**LDBPK_352080, Calcium motive P-type ATPase, putative in Leishmania donovani**

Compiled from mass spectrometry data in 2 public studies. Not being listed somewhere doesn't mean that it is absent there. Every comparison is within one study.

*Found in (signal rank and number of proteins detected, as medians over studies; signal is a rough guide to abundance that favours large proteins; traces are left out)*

• cultured cells | #570 of 5800 (2 studies, 330 to 800)
• axenic amastigotes | #860 of 2500 (1 study)

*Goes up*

• Leishmania donovani ornithine decarboxylase deletion (del-odc) promastigotes; 48 h putrescine starvation vs putrescine-supplemented 0 h: 1.4x (n=3)